# Saccharomyces cerevisiae Triacylglycerol lipase 3 (TGL3) [P40308]

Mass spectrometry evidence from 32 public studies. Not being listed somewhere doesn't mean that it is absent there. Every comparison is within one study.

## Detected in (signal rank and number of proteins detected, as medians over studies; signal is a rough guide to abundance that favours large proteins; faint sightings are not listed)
- cultured cells	rank 2000 of 3500 (20 studies, middle half 1600 to 2200)
- meiotic cells	rank 1800 of 2600 (1 study)

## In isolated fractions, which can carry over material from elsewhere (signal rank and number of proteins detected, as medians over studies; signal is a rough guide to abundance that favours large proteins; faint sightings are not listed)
- cultured cells, insoluble fraction	rank 270 of 3200 (1 study)
- cultured cells, vacuoles	rank 170 of 1200 (2 studies, 160 to 180)
- cultured cells, vacuolar membrane	rank 430 of 2600 (1 study)

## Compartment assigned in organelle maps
- lipid droplet	yeast cells

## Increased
- Saccharomyces cerevisiae P1 strain colonies grown 4 days on GMA medium | whi2 deletion vs wild type | 2x (n=3)
- wild-type Saccharomyces cerevisiae cells grown in SCD medium | tunicamycin (4 h) vs untreated | 1.6x (n=4)
- Saccharomyces cerevisiae chemostat cultures at dilution rate 0.2 per hour | nitrogen limitation (C/N 30) vs carbon limitation | 1.6x (n=2)
- Saccharomyces cerevisiae chemostat cultures at dilution rate 0.2 per hour | nitrogen limitation (C/N 50) vs carbon limitation | 1.5x (n=2)
- Saccharomyces cerevisiae chemostat cultures at dilution rate 0.2 per hour | nitrogen limitation (C/N 115) vs carbon limitation | 1.6x (n=2)
- diploid SK1 budding yeast cells | 10 h vs 0 h in sporulation medium | 2.7x (n=3)

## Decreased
- chromatin fraction of alpha-factor G1-arrested Saccharomyces cerevisiae cells | Zeocin vs untreated, in wild-type cells | 1.6x (n=3)
- diploid SK1 budding yeast cells | ndt80 deletion vs wild type, both at 10 h in sporulation medium | 3.3x (n=3)

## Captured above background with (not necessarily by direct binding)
- anti-GFP pull-downs from rapamycin-treated Saccharomyces cerevisiae cells | eGFP-Atg8 pull-down vs untagged control | 3.2x (n=4)

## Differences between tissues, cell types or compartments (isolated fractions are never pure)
- Saccharomyces cerevisiae cells expressing Elo3 bait grown in SCD complete medium | Elo3-isolated ER membranes vs whole cell lysate | 3.2x higher (n=3)
- Saccharomyces cerevisiae cells expressing Rtn1 bait grown in SCD complete medium | Rtn1-isolated ER membranes vs whole cell lysate | 3x higher (n=3)

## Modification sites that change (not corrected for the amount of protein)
- S480 phosphorylation (P40308): Saccharomyces cerevisiae wild-type cells grown in synthetic dextrose complete medium | nitrogen starvation vs exponential growth, wild type | 1.6x lower (n=6)